# Protein content of cultured human testicular peritubular cells (vehicle control) (rows 1–231 of 1157)

Peritubular cells form the contractile wall around the seminiferous tubules of the testis and help move immotile sperm toward the excurrent ducts. These cells were isolated from testicular tissue of men undergoing sperm extraction for infertility and grown in culture. After serum starvation they received only the PBS solvent for 24 h, serving as the control for treatment with clonidine, an α2A-adrenoceptor agonist used against high blood pressure.

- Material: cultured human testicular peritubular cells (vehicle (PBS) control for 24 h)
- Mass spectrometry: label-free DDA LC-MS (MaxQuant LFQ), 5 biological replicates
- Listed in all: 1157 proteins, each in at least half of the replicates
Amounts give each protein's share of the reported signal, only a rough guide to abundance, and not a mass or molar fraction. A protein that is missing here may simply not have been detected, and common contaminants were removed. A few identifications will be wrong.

| gene | accession | protein | amount (ppm) |
| --- | --- | --- | --- |
| VIM | P08670 | Vimentin | 140000 |
| ACTB | P60709 | Actin, cytoplasmic 1 | 80000 |
| LMNA | P02545 | Prelamin-A/C | 30000 |
| ANXA2/ANXA2P2 | P07355 | Annexin A2 | 21000 |
| S100A6 | P06703 | Protein S100-A6 | 17000 |
| FLNA | P21333 | Filamin-A | 16000 |
| P4HB | P07237 | Protein disulfide-isomerase | 14000 |
| PKM | P14618 | Pyruvate kinase PKM | 13000 |
| TMSB4X | P62328 | Thymosin beta-4 | 13000 |
| MYH9 | P35579 | Myosin-9 | 12000 |
| HSPA5 | P11021 | Endoplasmic reticulum chaperone BiP | 12000 |
| TPI1 | P60174 | Triosephosphate isomerase | 12000 |
| PDIA3 | P30101 | Protein disulfide-isomerase A3 | 12000 |
| LGALS1 | P09382 | Galectin-1 | 10000 |
| PLEC | Q15149 | Plectin | 9600 |
| ENO1 | P06733 | Alpha-enolase | 9500 |
| GAPDH | P04406 | Glyceraldehyde-3-phosphate dehydrogenase | 9200 |
| EEF1A1/EEF1A1P5 | P68104 | Elongation factor 1-alpha 1 | 9200 |
| HSP90B1 | P14625 | Endoplasmin | 9100 |
| HSPA8 | P11142 | Heat shock cognate 71 kDa protein | 8800 |
| ANXA5 | P08758 | Annexin A5 | 8100 |
| CKAP4 | Q07065 | Cytoskeleton-associated protein 4 | 7800 |
| ALDOA | P04075 | Fructose-bisphosphate aldolase A | 7600 |
| UCHL1 | P09936 | Ubiquitin carboxyl-terminal hydrolase isozyme L1 | 6300 |
| H2BC9/H2BC18/H2BC15/… | Q93079 | Histone H2B type 1-H | 6200 |
| CALR | P27797 | Calreticulin | 6000 |
| NPM1 | P06748 | Nucleophosmin | 6000 |
| TMSB10 | P63313 | Thymosin beta-10 | 5800 |
| YWHAZ | P63104 | 14-3-3 protein zeta/delta | 5700 |
| RPS27A | P62979 | Ubiquitin-ribosomal protein eS31 fusion protein | 5600 |
| TPM4 | P67936 | Tropomyosin alpha-4 chain | 5400 |
| PPIA | P62937 | Peptidyl-prolyl cis-trans isomerase A | 5000 |
| SPTAN1 | Q13813 | Spectrin alpha chain, non-erythrocytic 1 | 4800 |
| PFN1 | P07737 | Profilin-1 | 4600 |
| CFL1 | P23528 | Cofilin-1 | 4500 |
| HSPD1 | P10809 | 60 kDa heat shock protein, mitochondrial | 4400 |
| MYL6 | P60660 | Myosin light polypeptide 6 | 4400 |
| TUBA1B/TUBA4A | P68363 | Tubulin alpha-1B chain | 4200 |
| CTSB | P07858 | Cathepsin B | 4200 |
| AHNAK | Q09666 | Neuroblast differentiation-associated protein AHNAK | 4100 |
| CALM3/CALM2/CALM1 | P0DP25 | Calmodulin-3 | 4100 |
| HSP90AB1 | P08238 | Heat shock protein HSP 90-beta | 4000 |
| PPIB | P23284 | Peptidyl-prolyl cis-trans isomerase B | 4000 |
| SPTBN1 | Q01082 | Spectrin beta chain, non-erythrocytic 1 | 3900 |
| TUBB4B/TUBB4A | P68371 | Tubulin beta-4B chain | 3900 |
| DPYSL2 | Q16555 | Dihydropyrimidinase-related protein 2 | 3900 |
| CALD1 | Q05682 | Caldesmon | 3900 |
| PSAP | P07602 | Prosaposin | 3900 |
| ACTN4 | O43707 | Alpha-actinin-4 | 3900 |
| TLN1 | Q9Y490 | Talin-1 | 3800 |
| MSN | P26038 | Moesin | 3800 |
| S100A11 | P31949 | Protein S100-A11 | 3800 |
| EEF2 | P13639 | Elongation factor 2 | 3700 |
| PRDX1 | Q06830 | Peroxiredoxin-1 | 3700 |
| PGK1 | P00558 | Phosphoglycerate kinase 1 | 3200 |
| TXNDC5 | Q8NBS9 | Thioredoxin domain-containing protein 5 | 3200 |
| FLNC | Q14315 | Filamin-C | 3200 |
| LDHA | P00338 | L-lactate dehydrogenase A chain | 3100 |
| ANXA1 | P04083 | Annexin A1 | 3100 |
| TKT | P29401 | Transketolase | 3100 |
| RRBP1 | Q9P2E9 | Ribosome-binding protein 1 | 3100 |
| CD59 | P13987 | CD59 glycoprotein | 3000 |
| ANPEP | P15144 | Aminopeptidase N | 2900 |
| TAGLN2 | P37802 | Transgelin-2 | 2900 |
| SERPINH1 | P50454 | Serpin H1 | 2800 |
| VCL | P18206 | Vinculin | 2700 |
| ATP5F1B | P06576 | ATP synthase F(1) complex subunit beta, mitochondrial | 2600 |
| MT2A/MT1M/MT1G | P02795 | Metallothionein-2 | 2600 |
| SH3BGRL3 | Q9H299 | SH3 domain-binding glutamic acid-rich-like protein 3 | 2600 |
| HSPB1 | P04792 | Heat shock protein beta-1 | 2600 |
| ACTN1 | P12814 | Alpha-actinin-1 | 2600 |
| HSPE1 | P61604 | 10 kDa heat shock protein, mitochondrial | 2500 |
| H3C1/H3-4/H3-5 | P68431 | Histone H3.1 | 2400 |
| EEF1D | P29692 | Elongation factor 1-delta | 2400 |
| MVP | Q14764 | Major vault protein | 2300 |
| PLS3 | P13797 | Plastin-3 | 2300 |
| YWHAE | P62258 | 14-3-3 protein epsilon | 2200 |
| PDIA4 | P13667 | Protein disulfide-isomerase A4 | 2200 |
| HSP90AA1 | P07900 | Heat shock protein HSP 90-alpha | 2100 |
| MAP4 | P27816 | Microtubule-associated protein 4 | 2100 |
| HNRNPA2B1 | P22626 | Heterogeneous nuclear ribonucleoproteins A2/B1 | 2000 |
| H4C1 | P62805 | Histone H4 | 2000 |
| CALU | O43852 | Calumenin | 2000 |
| COL1A1 | P02452 | Collagen alpha-1(I) chain | 1900 |
| H1-4 | P10412 | Histone H1.4 | 1900 |
| ACTC1 | P68032 | Actin, alpha cardiac muscle 1 | 1900 |
| HSPA9 | P38646 | Stress-70 protein, mitochondrial | 1800 |
| H2AC20/H2AC18/H2AC14/… | Q16777 | Histone H2A type 2-C | 1800 |
| NCL | P19338 | Nucleolin | 1800 |
| HSPA1B/HSPA1A | P0DMV9 | Heat shock 70 kDa protein 1B | 1800 |
| YWHAB | P31946 | 14-3-3 protein beta/alpha | 1700 |
| NME2/NME2P1 | P22392 | Nucleoside diphosphate kinase B | 1700 |
| PHGDH | O43175 | D-3-phosphoglycerate dehydrogenase | 1700 |
| HNRNPC | P07910 | Heterogeneous nuclear ribonucleoproteins C1/C2 | 1700 |
| MDH2 | P40926 | Malate dehydrogenase, mitochondrial | 1700 |
| PEBP1 | P30086 | Phosphatidylethanolamine-binding protein 1 | 1600 |
| LASP1 | Q14847 | LIM and SH3 domain protein 1 | 1600 |
| HNRNPK | P61978 | Heterogeneous nuclear ribonucleoprotein K | 1600 |
| ATP5F1A | P25705 | ATP synthase F(1) complex subunit alpha, mitochondrial | 1600 |
| CLTC | Q00610 | Clathrin heavy chain 1 | 1600 |
| CAVIN1 | Q6NZI2 | Caveolae-associated protein 1 | 1600 |
| P3H1 | Q32P28 | Prolyl 3-hydroxylase 1 | 1600 |
| H1-5 | P16401 | Histone H1.5 | 1500 |
| YWHAG | P61981 | 14-3-3 protein gamma | 1500 |
| ITGB1 | P05556 | Integrin beta-1 | 1500 |
| TXN | P10599 | Thioredoxin | 1500 |
| KTN1 | Q86UP2 | Kinectin | 1400 |
| P4HA2 | O15460 | Prolyl 4-hydroxylase subunit alpha-2 | 1400 |
| IQGAP1 | P46940 | Ras GTPase-activating-like protein IQGAP1 | 1400 |
| TUBB | P07437 | Tubulin beta chain | 1400 |
| NPC2 | P61916 | NPC intracellular cholesterol transporter 2 | 1400 |
| CTSD | P07339 | Cathepsin D | 1400 |
| LDHB | P07195 | L-lactate dehydrogenase B chain | 1400 |
| VCP | P55072 | Transitional endoplasmic reticulum ATPase | 1300 |
| RPS8 | P62241 | Small ribosomal subunit protein eS8 | 1300 |
| RNH1 | P13489 | Ribonuclease inhibitor | 1300 |
| UBA1 | P22314 | Ubiquitin-like modifier-activating enzyme 1 | 1300 |
| TXNRD1 | Q16881 | Thioredoxin reductase 1, cytoplasmic | 1300 |
| CAP1 | Q01518 | Adenylyl cyclase-associated protein 1 | 1300 |
| PGAM1 | P18669 | Phosphoglycerate mutase 1 | 1300 |
| PRKCSH | P14314 | Glucosidase 2 subunit beta | 1300 |
| RPL4 | P36578 | Large ribosomal subunit protein uL4 | 1200 |
| UGDH | O60701 | UDP-glucose 6-dehydrogenase | 1200 |
| HNRNPU | Q00839 | Heterogeneous nuclear ribonucleoprotein U | 1200 |
| RPLP2 | P05387 | Large ribosomal subunit protein P2 | 1200 |
| LGALS3 | P17931 | Galectin-3 | 1200 |
| P4HA1 | P13674 | Prolyl 4-hydroxylase subunit alpha-1 | 1200 |
| FLNB | O75369 | Filamin-B | 1200 |
| RPL5 | P46777 | Large ribosomal subunit protein uL18 | 1200 |
| ANXA6 | P08133 | Annexin A6 | 1200 |
| WDR1 | O75083 | WD repeat-containing protein 1 | 1200 |
| KRT18 | P05783 | Keratin, type I cytoskeletal 18 | 1100 |
| GSTP1 | P09211 | Glutathione S-transferase P | 1100 |
| FKBP10 | Q96AY3 | Peptidyl-prolyl cis-trans isomerase FKBP10 | 1100 |
| TAGLN | Q01995 | Transgelin | 1100 |
| SOD1 | P00441 | Superoxide dismutase [Cu-Zn] | 1100 |
| DPYSL3 | Q14195 | Dihydropyrimidinase-related protein 3 | 1100 |
| HSPB6 | O14558 | Heat shock protein beta-6 | 1000 |
| S100A10 | P60903 | Protein S100-A10 | 1000 |
| SLC25A6 | P12236 | ADP/ATP translocase 3 | 1000 |
| CTTN | Q14247 | Src substrate cortactin | 1000 |
| MYOF | Q9NZM1 | Myoferlin | 1000 |
| GPI | P06744 | Glucose-6-phosphate isomerase | 1000 |
| YWHAQ | P27348 | 14-3-3 protein theta | 1000 |
| HNRNPM | P52272 | Heterogeneous nuclear ribonucleoprotein M | 1000 |
| RPL7A | P62424 | Large ribosomal subunit protein eL8 | 1000 |
| LAMP1 | P11279 | Lysosome-associated membrane glycoprotein 1 | 1000 |
| RPS12 | P25398 | Small ribosomal subunit protein eS12 | 990 |
| GSN | P06396 | Gelsolin | 980 |
| CLIC1 | O00299 | Chloride intracellular channel protein 1 | 960 |
| PDIA6 | Q15084 | Protein disulfide-isomerase A6 | 950 |
| MYH10 | P35580 | Myosin-10 | 930 |
| DPP4 | P27487 | Dipeptidyl peptidase 4 | 920 |
| RCN1 | Q15293 | Reticulocalbin-1 | 920 |
| ATP1A1 | P05023 | Sodium/potassium-transporting ATPase subunit alpha-1 | 900 |
| VAT1 | Q99536 | Synaptic vesicle membrane protein VAT-1 homolog | 900 |
| PARK7 | Q99497 | Parkinson disease protein 7 | 900 |
| EEF1B2 | P24534 | Elongation factor 1-beta | 880 |
| GNB1 | P62873 | Guanine nucleotide-binding protein G(I)/G(S)/G(T) subunit beta-1 | 870 |
| STOM | P27105 | Stomatin | 870 |
| RPLP1 | P05386 | Large ribosomal subunit protein P1 | 870 |
| RPL29 | P47914 | Large ribosomal subunit protein eL29 | 860 |
| CAPZA1 | P52907 | F-actin-capping protein subunit alpha-1 | 850 |
| RPL11 | P62913 | Large ribosomal subunit protein uL5 | 840 |
| RPL23A | P62750 | Large ribosomal subunit protein uL23 | 840 |
| RPN1 | P04843 | Dolichyl-diphosphooligosaccharide--protein glycosyltransferase subunit 1 | 840 |
| TPT1 | P13693 | Translationally-controlled tumor protein | 830 |
| CSTB | P04080 | Cystatin-B | 830 |
| FSCN1 | Q16658 | Fascin | 820 |
| RPS3A | P61247 | Small ribosomal subunit protein eS1 | 800 |
| RPL3 | P39023 | Large ribosomal subunit protein uL3 | 790 |
| RPL13 | P26373 | Large ribosomal subunit protein eL13 | 790 |
| PCBP1 | Q15365 | Poly(rC)-binding protein 1 | 780 |
| IDH1 | O75874 | Isocitrate dehydrogenase [NADP] cytoplasmic | 770 |
| BCAP31 | P51572 | B-cell receptor-associated protein 31 | 770 |
| GRN | P28799 | Progranulin | 760 |
| SND1 | Q7KZF4 | Staphylococcal nuclease domain-containing protein 1 | 760 |
| HNRNPA1/HNRNPA1L2 | P09651 | Heterogeneous nuclear ribonucleoprotein A1 | 760 |
| G6PD | P11413 | Glucose-6-phosphate 1-dehydrogenase | 760 |
| LMNB1 | P20700 | Lamin-B1 | 750 |
| RPSA | P08865 | Small ribosomal subunit protein uS2 | 750 |
| RAN | P62826 | GTP-binding nuclear protein Ran | 740 |
| ERP29 | P30040 | Endoplasmic reticulum resident protein 29 | 740 |
| CLIC4 | Q9Y696 | Chloride intracellular channel protein 4 | 730 |
| PRDX6 | P30041 | Peroxiredoxin-6 | 720 |
| EEF1G | P26641 | Elongation factor 1-gamma | 720 |
| PRDX3 | P30048 | Thioredoxin-dependent peroxide reductase, mitochondrial | 710 |
| COL3A1 | P02461 | Collagen alpha-1(III) chain | 710 |
| GNS | P15586 | N-acetylglucosamine-6-sulfatase | 710 |
| GARS1 | P41250 | Glycine--tRNA ligase | 710 |
| SEPTIN7 | Q16181 | Septin-7 | 700 |
| CAPZB | P47756 | F-actin-capping protein subunit beta | 670 |
| PRDX4 | Q13162 | Peroxiredoxin-4 | 670 |
| GANAB | Q14697 | Neutral alpha-glucosidase AB | 670 |
| SFPQ | P23246 | Splicing factor, proline- and glutamine-rich | 660 |
| PGRMC1 | O00264 | Membrane-associated progesterone receptor component 1 | 660 |
| SEPTIN9 | Q9UHD8 | Septin-9 | 650 |
| RPL31 | P62899 | Large ribosomal subunit protein eL31 | 650 |
| CORO1C | Q9ULV4 | Coronin-1C | 650 |
| EEA1 | Q15075 | Early endosome antigen 1 | 640 |
| FTH1 | P02794 | Ferritin heavy chain | 640 |
| TALDO1 | P37837 | Transaldolase | 640 |
| RPS14 | P62263 | Small ribosomal subunit protein uS11 | 630 |
| ARHGDIA | P52565 | Rho GDP-dissociation inhibitor 1 | 630 |
| KPNB1 | Q14974 | Importin subunit beta-1 | 630 |
| CCT8 | P50990 | T-complex protein 1 subunit theta | 630 |
| PTMS | P20962 | Parathymosin | 630 |
| SEPTIN11 | Q9NVA2 | Septin-11 | 620 |
| MIF | P14174 | Macrophage migration inhibitory factor | 620 |
| RPS11 | P62280 | Small ribosomal subunit protein uS17 | 620 |
| HNRNPL | P14866 | Heterogeneous nuclear ribonucleoprotein L | 620 |
| ZYX | Q15942 | Zyxin | 610 |
| PRDX2 | P32119 | Peroxiredoxin-2 | 610 |
| SUMO2 | P61956 | Small ubiquitin-related modifier 2 | 610 |
| RPS2 | P15880 | Small ribosomal subunit protein uS5 | 610 |
| MDH1 | P40925 | Malate dehydrogenase, cytoplasmic | 610 |
| CCT2 | P78371 | T-complex protein 1 subunit beta | 600 |
| CCT5 | P48643 | T-complex protein 1 subunit epsilon | 600 |
| YWHAH | Q04917 | 14-3-3 protein eta | 600 |
| GDI2 | P50395 | Rab GDP dissociation inhibitor beta | 600 |
| PRDX5 | P30044 | Peroxiredoxin-5, mitochondrial | 600 |
| MYDGF | Q969H8 | Myeloid-derived growth factor | 600 |
| PLIN3 | O60664 | Perilipin-3 | 600 |
| KRT7 | P08729 | Keratin, type II cytoskeletal 7 | 600 |
| SEPTIN2 | Q15019 | Septin-2 | 590 |
| ACTR3 | P61158 | Actin-related protein 3 | 590 |
| ACLY | P53396 | ATP-citrate synthase | 590 |
| RPL6 | Q02878 | Large ribosomal subunit protein eL6 | 590 |
| RPS6 | P62753 | Small ribosomal subunit protein eS6 | 580 |
| MAP1B | P46821 | Microtubule-associated protein 1B | 580 |
| LRPAP1 | P30533 | Alpha-2-macroglobulin receptor-associated protein | 580 |

Vimentin and cytoplasmic actin lead the list, joined by contractile and cytoskeletal proteins such as non-muscle myosin-9, filamin-A, caldesmon and tropomyosin-4, consistent with the myofibroblast-like character of these cells. Endoplasmic reticulum folding factors (BiP, endoplasmin, calreticulin, protein disulfide-isomerases, cyclophilin B) rank high, fitting cells that secrete extracellular matrix. The donors were infertile men, so the cells may not represent peritubular cells from a normally functioning testis.